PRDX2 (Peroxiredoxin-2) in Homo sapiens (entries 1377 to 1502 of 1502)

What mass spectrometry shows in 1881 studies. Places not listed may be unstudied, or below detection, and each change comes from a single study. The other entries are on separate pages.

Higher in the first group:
* 8 days vs 0 min of differentiation, in human pluripotent stem cells differentiating into cerebral organoids: 1.6-fold (n=4)
* postoperative leakage vs no leakage, day 1 after surgery, in postoperative abdominal drain fluid from patients after pancreatic surgery: 2.2-fold (n=14)
* postoperative leakage vs no leakage, day 3 after surgery, in postoperative abdominal drain fluid from patients after pancreatic surgery: 2.4-fold (n=14)
* early-onset Alzheimer's disease vs age-matched cognitively unimpaired younger controls, in post-mortem middle temporal lobe grey matter from human donors: 2.3-fold (n=11)
* reconditioning with whole blood vs decellularized, in tissue-engineered human veins: 4.5-fold (n=15)

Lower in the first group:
* thalidomide-degrader-resistant vs parental, in human A1847 ovarian cancer cells: 1.6-fold (n=4)
* TGS1 knockdown vs control shRNA, in human acute myeloid leukaemia cells: 2-fold (n=3)
* osteogenic induction for 14 days vs growth medium (day 0), mock control cells, in human ASC/TERT1 adipose-derived mesenchymal stem cells carrying an empty vector: 1.9-fold (n=3)
* EBV infection (2 days) vs uninfected, in primary B cells isolated from human peripheral blood and cultured: 2-fold (n=3)
* EBV infection (4 days) vs uninfected, in primary B cells isolated from human peripheral blood and cultured: 2-fold (n=3)
* EBV infection (7 days) vs uninfected, in primary B cells isolated from human peripheral blood and cultured: 1.6-fold (n=3)
* EBV infection (14 days) vs uninfected, in primary B cells isolated from human peripheral blood and cultured: 1.5-fold (n=3)
* EBV infection (28 days) vs uninfected, in primary B cells isolated from human peripheral blood and cultured: 1.7-fold (n=3)
* gastric carcinoma after surgery vs healthy controls, in low molecular weight protein fraction of human serum: 2.4-fold (n=13)
* bone marrow (immature) reticulocytes vs circulating reticulocytes, in human bone marrow reticulocytes vs human circulating reticulocytes isolated from peripheral blood: 2.5-fold (n=4)
* triple-negative breast tumor vs matched adjacent non-tumor tissue, in surgically resected breast tissue from patients with triple-negative breast cancer: 3.2-fold (n=9)
* ERRα shRNA knockdown vs control shRNA, in human Caki-1 clear cell renal carcinoma cells: 1.6-fold (n=3)
* colorectal adenocarcinoma vs matched benign colonic mucosa, in colorectal adenocarcinoma tissue of colorectal cancer patients vs colonic mucosa of colorectal cancer patients: 1.8-fold (n=15)
* STM METTL3 inhibitor vs DMSO, in cultured human cells: 1.4-fold (n=4)
* toxic epidermal necrolysis vs healthy skin, in pan-cytokeratin-positive keratinocytes laser-microdissected from FFPE skin biopsies of people: 1.5-fold (n=5)
* BRG1 knockout after 8 months vs early time point, in human HCT116 colorectal cancer cells: 1.3-fold (n=2)
* L444P GCase overexpression vs empty vector, in human Flp-In T-REx HEK293 cells inducibly expressing V5-FLAG-tagged GCase or empty vector: 1.3-fold (n=2)
* MG132 (from 2 h after infection) vs no MG132, in vaccinia virus infection at 12 h, in human HFFF-TERT fibroblasts: 1.4-fold (n=3)
* ATRA (10 µM, 72 h) vs no ATRA, wild type, in human HL-60 cells: 1.9-fold (n=2)
* PSTK knockout vs wild type, in human HT-1080 cells: 2.4-fold (n=5)
* PSTK knockout vs wild type, both treated with BSO, in human HT-1080 cells: 2-fold (n=5)
* day 1 vs day 0 of neuronal differentiation, in H9 human embryonic stem cells differentiating into induced neurons by NGN2 induction: 1.3-fold (n=2)
* lesional psoriasis skin vs healthy control skin, in laser-microdissected inner epidermis (excluding stratum corneum) of human skin biopsies: 1.7-fold (n=8)
* day 7 of differentiation vs day 0 iPSCs, in human Ff-I01 iPSCs differentiated into hepatocyte-like cells in 2D culture: 2.5-fold (n=3)
* day 9 of differentiation vs day 0 iPSCs, in human Ff-I01 iPSCs differentiated into hepatocyte-like cells in 2D culture: 1.8-fold (n=3)
* day 11 of differentiation vs day 0 iPSCs, in human Ff-I01 iPSCs differentiated into hepatocyte-like cells in 2D culture: 1.6-fold (n=3)
* day 13 of differentiation vs day 0 iPSCs, in human Ff-I01 iPSCs differentiated into hepatocyte-like cells in 2D culture: 1.8-fold (n=3)
* day 17 of differentiation vs day 0 iPSCs, in human Ff-I01 iPSCs differentiated into hepatocyte-like cells in 2D culture: 2.8-fold (n=2)
* imatinib-resistant ImR vs parental K562, both drug-free, in human K562 chronic myeloid leukemia cells and their imatinib-resistant derivative ImR: 1.3-fold (n=4)
* hepatocellular carcinoma tumor vs adjacent non-tumor tissue, in liver tissue from patients with hepatocellular carcinoma: 2-fold (n=124)
* severe alcohol-related hepatitis vs healthy liver, in RIPA-soluble protein fraction of human liver tissue: 1.8-fold (n=11)
* severe alcohol-related hepatitis vs healthy liver, in RIPA-insoluble protein fraction of human liver tissue: 1.8-fold (n=11)
* lung adenocarcinoma vs matched adjacent normal lung, in surgically resected lung tissue from lung adenocarcinoma patients: 2.7-fold (n=22)
* lung tumor vs normal tumor-adjacent tissue, in lung tissue of non-small cell lung cancer patients: 2.5-fold (n=25)
* CL1-5 cell line vs CL1-0 cell line, in membrane proteins from human lung adenocarcinoma cell lines: quantified only in CL1-0 (n=3)
* M1 macrophages vs monocytes, in monocyte-derived myeloid cells from healthy human blood donors vs monocytes from healthy human blood donors: 2.2-fold (n=3)
* doxycycline-induced expanded PABPN1 (Ala16) vs vehicle, in cytosolic fraction of human MB135 myoblasts with inducible PABPN1 Ala16: 1.8-fold (n=3)
* doxycycline-induced expanded PABPN1 (Ala16) vs vehicle, in soluble nuclear fraction of human MB135 myoblasts with inducible PABPN1 Ala16: 2.4-fold (n=3)
* co-culture with MDA-MB-231 cells (24 h, Transwell) vs culture alone, in human MCF7 breast cancer cells: 1.3-fold (n=3)
* interferon gamma (M1 polarisation) vs M-CSF-only control, in surface proteins of human monocyte-derived macrophages differentiated in culture from CD14+ blood monocytes: 1.6-fold (n=2)
* CAF-induced MDSC vs immature dendritic cells, in monocyte-derived myeloid cells from healthy human blood donors: 1.7-fold (n=3)
* pancreatic ductal adenocarcinoma vs normal, in formalin-fixed paraffin-embedded pancreas tissue from people: 1.8-fold (n=9)
* day 59 duct-like organoids vs day 13 pancreatic progenitors, in pancreatic cells differentiated in vitro from human embryonic stem cell line HUES8: 1.6-fold (n=3)
* blood frozen at -80 °C for 21 days vs fresh, ghosts, in hemoglobin-depleted erythrocyte ghosts from human donor blood: 15-fold (n=3)
* blood frozen at -80 °C for 21 days vs fresh, extruded vesicles, in erythrocyte membrane vesicles extruded from ghosts of human donor erythrocytes: 21-fold (n=3)
* blood frozen at -80 °C for 21 days vs fresh, ultracentrifuged vesicles, in erythrocyte membrane vesicles from human donor erythrocytes, purified by ultracentrifugation on a citrate cushion: 5.7-fold (n=3)
* 48 h after enzymatic dissociation vs undissociated monolayer, in human induced pluripotent stem cell-derived retinal pigment epithelium monolayers: 1.5-fold (n=3)
* 1 month after non-surgical periodontal treatment vs before treatment, in saliva of adults with stage III grade C periodontitis: 3.3-fold (n=10)
* 6 months after non-surgical periodontal treatment vs before treatment, in saliva of adults with stage III grade C periodontitis: 4.9-fold (n=10)
* retinoic acid in 10% FBS for 6 days vs undifferentiated, in human SH-SY5Y neuroblastoma cells: 1.6-fold (n=3)
* lesional vs normally looking skin of psoriasis patients, in skin biopsies of human volunteers and psoriasis patients: 2.1-fold (n=5)
* MZ1-resistant vs parental, in human SUM159 breast cancer cells: 1.7-fold (n=4)
* SW620 vs SW480 cells, in human SW620 colorectal adenocarcinoma cells vs human SW480 colorectal adenocarcinoma cells: 1.4-fold (n=3)
* squamous cell carcinoma vs basal cell carcinoma, in tumour interstitial fluid from human skin tumour biopsies: 2.2-fold (n=7)
* osteoblastic vs osteolytic prostate cancer bone metastasis, in decalcified lumbar vertebral cancellous bone from human cadavers: 1.9-fold (n=14)
* GRASP55 knockout vs wild type, in secreted proteins in culture medium of human WI-26 fibroblasts: 2.1-fold (n=4)

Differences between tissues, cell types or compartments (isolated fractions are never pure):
* embryonal carcinoma cells vs foreskin fibroblasts, in Homo sapiens: 1.6-fold higher (n=3)
* adipocyte-fraction EVs vs stromal vascular fraction EVs, in Homo sapiens extracellular vesicles: 3.5-fold lower (n=11)
* anion exchange late peak vs protein extract, in guanidine-HCl extracts of thoracic aortic aneurysm tissue from patients: 2.3-fold lower (n=3)
* anion exchange early peak vs protein extract, in guanidine-HCl extracts of thoracic aortic aneurysm tissue from patients: 2.2-fold lower (n=3)
* heparin cation exchange peak vs protein extract, in guanidine-HCl extracts of thoracic aortic aneurysm tissue from patients: 3-fold lower (n=4)
* density fraction 4 (endo-lysosomal-enriched EVs) vs fraction 1 (plasma membrane-enriched EVs), in extracellular vesicles isolated by density gradient from postmortem brain tissue of individuals with Alzheimer's disease: 2.1-fold lower (n=8)
* density fraction 7 (mitochondria-enriched EVs) vs fraction 4 (endo-lysosomal-enriched EVs), in extracellular vesicles isolated by density gradient from postmortem brain tissue of individuals with Alzheimer's disease: 1.6-fold lower (n=8)
* density fraction 8 vs fraction 1, in extracellular vesicles isolated by density gradient from postmortem brain tissue of individuals with Alzheimer's disease: 2-fold lower (n=5)
* immune-enriched vs tumor-enriched cellular neighborhood, in archival FFPE triple-negative breast cancer tissue, laser-microdissected cellular neighborhoods: 2.6-fold higher (n=4)
* P3 vs P2 subpopulation, in small extracellular vesicles from human cardiac progenitor cell cultures, SEC-separated: 1.6-fold higher (n=4)
* nucleus vs cytosol, resting cells, in Homo sapiens CD4+ T cells: 5.6-fold lower (n=3)
* membrane/organelle fraction vs cytosol, resting cells, in Homo sapiens CD4+ T cells: 3-fold lower (n=3)
* CD8+ T cells vs B cells, in Homo sapiens: 2.2-fold higher (n=4)
* artery vs adjacent parenchyma, non-demented control, in Homo sapiens: 3.3-fold higher (n=4)
* isolated cerebral vessels vs bulk cortical tissue, in cortical brain tissue of healthy adult humans: 8.2-fold lower (n=4)
* nucleus vs cytoplasm in mock-infected cells, in Homo sapiens cultured cells: 9.8-fold lower (n=4)
* supermeres vs extracellular vesicle pellet, 3D culture, in conditioned medium of human DiFi colorectal cancer cells: 2.8-fold higher (n=3)
* non-vesicular fraction vs small EVs, in conditioned medium of human DiFi colorectal cancer cells grown in a 3D hollow-fiber bioreactor: quantified only in Small EVs (n=4)
* embryonic stem cells vs foreskin fibroblasts, in Homo sapiens: 1.7-fold higher (n=3)
* epithelium overlying fibroblastic foci vs IPF alveoli, in laser-capture microdissected formalin-fixed lung tissue from humans: 1.6-fold lower (n=11)
* FOXJ1-positive vs FOXJ1-negative epithelium, in laser-microdissected epithelial cells from human fallopian tube lesions and high-grade serous carcinoma: 1.5-fold lower (n=25)
* fibroblasts vs embryonic stem cells, in Homo sapiens: 1.5-fold lower (n=3)
* fibroblastic foci vs IPF alveoli, in laser-capture microdissected formalin-fixed lung tissue from humans: 2.1-fold lower (n=12)
* foreskin fibroblasts vs H9 embryonic stem cells, in Homo sapiens: 1.4-fold lower (n=3)
* foreskin fibroblasts vs HS980 embryonic stem cells, in Homo sapiens: 1.5-fold lower (n=3)
* nuclear vs cytoplasmic fraction, mock-infected, in Homo sapiens foreskin fibroblasts: 11-fold lower (n=3)
* HCT116 vs HCT15 cells, both with BSA vehicle, in Homo sapiens: 1.6-fold lower (n=6)
* nuclear fraction vs cytoplasmic fraction, in Homo sapiens HEK293F cells: 6.2-fold lower (n=4)
* hepatic stellate cells vs hepatocytes, in Homo sapiens: 2.6-fold lower (n=3)
* HepG2 cells vs PH5CH hepatocytes, in Homo sapiens: 2.1-fold higher (n=3)
* HLE cells vs PH5CH hepatocytes, in Homo sapiens: 51-fold lower (n=3)
* neurites vs somata, wild-type ZNF804A, in Homo sapiens iPSC-derived cortical neurons: 1.7-fold higher (n=5)
* KURAMOCHI vs OVSAHO cells, in Homo sapiens: 6.7-fold lower (n=6)
* KURAMOCHI vs NIHOVCAR3 cells, in Homo sapiens: 1.6-fold higher (n=6)
* KURAMOCHI vs CAOV3 cells, in Homo sapiens: 2.5-fold lower (n=6)
* liver sinusoidal endothelial cells vs hepatocytes, in Homo sapiens: 2.9-fold lower (n=3)
* MoVes vs small EVs, in extracellular vesicles from human MDA-MB-231 breast cancer cells: 4.1-fold higher (n=3)
* MDA-MB-453 exosomes vs MCF7 exosomes, in Homo sapiens extracellular vesicles: 5.2-fold higher (n=4)
* monocytes vs CD8+ T cells, in Homo sapiens: 5.5-fold lower (n=4)
* nucleus vs whole cell input, in human neural stem cells: 3.3-fold lower (n=4)
* nucleus vs cytosol, in human neural stem cells: 3.8-fold lower (n=4)
* red blood cells vs dermal interstitial fluid, in Homo sapiens: 29-fold higher (n=5)
* RKO cells vs iPSCs, in Homo sapiens: 2.6-fold higher (n=3)
* RS4;11 B-ALL cells vs EBV B lymphoblastoid cells, in Homo sapiens cell surface: 2.5-fold higher (n=3)
* SCC-25 cells vs HSC-6 cells, in Homo sapiens: 2.9-fold higher (n=3)
* skull vs pelvis, in Homo sapiens: 2-fold higher (n=15)
* skull vs vertebra, in Homo sapiens: 1.8-fold higher (n=15)
* subacromial bursa vs supraspinatus tendon, in Homo sapiens: 1.6-fold higher (n=7)
* fibroblast-like synoviocytes vs mesenchymal stromal cells, in Homo sapiens: 1.5-fold higher (n=5)
* extruded nanovesicles vs whole cell lysate, in Homo sapiens trophectoderm stem cells: 20-fold lower (n=5)
* U-937 cells vs Jurkat cells, in Homo sapiens: 2.9-fold lower (n=3, technical repeats)
* visceral vs subcutaneous adipose tissue, in Homo sapiens: 2-fold lower (n=32)

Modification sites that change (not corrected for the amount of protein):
* K119 acetylation (P32119): HDAC3 knockout with catalytically inactive HDAC3 vs wild type, in human HAP1 cells: 1.7-fold lower (n=3)
* K16 acetylation (P32119): HDAC3 knockout with catalytically inactive HDAC3 vs wild type, in human HAP1 cells: 1.5-fold lower (n=3)
* K196 acetylation (P32119): HDAC3 knockout with catalytically inactive HDAC3 vs wild type, in human HAP1 cells: 1.5-fold lower (n=3)
* K196 ubiquitylation (GlyGly on lysine) (P32119): atrial fibrillation vs sinus rhythm, in left atrial appendage tissue of patients undergoing cardiac valve surgery: 1.7-fold lower (n=3)
* K26 acetylation (P32119): HDAC3 knockout with catalytically inactive HDAC3 vs wild type, in human HAP1 cells: 1.6-fold lower (n=3)
* K29 acetylation (P32119): HDAC3 knockout with catalytically inactive HDAC3 vs wild type, in human HAP1 cells: 2-fold lower (n=3)
* K34 acetylation (P32119): HDAC3 knockout with catalytically inactive HDAC3 vs wild type, in human HAP1 cells: 1.7-fold lower (n=3)
* S112 phosphorylation (P32119): 30 min anti-IgM stimulation vs unstimulated, both with DMSO solvent, in human BL-2 Burkitt lymphoma cells: 1.3-fold lower (n=2)
* S112 phosphorylation (P32119): USP7 inhibitor (2 h) vs untreated, in human retinal pigment epithelial cells: 5.3-fold higher (n=3)
* S112 phosphorylation (P32119): USP7 inhibitor (4 h) vs untreated, in human retinal pigment epithelial cells: 13-fold higher (n=2)
* S112 phosphorylation (P32119): DYRK1B-SFB overexpression (doxycycline, 36 h) vs DYRK1B control line, in human RPE1 epithelial cells: 1.4-fold higher (n=2)
* S180 phosphorylation (P32119): additional 10% serum (10 min) vs untreated, in human SU-DHL-4 cells: 14-fold higher (n=4)
* Y164 phosphorylation (P32119): 10% serum (10 min) vs untreated, in human DLD-1 cells: 8.2-fold lower (n=4)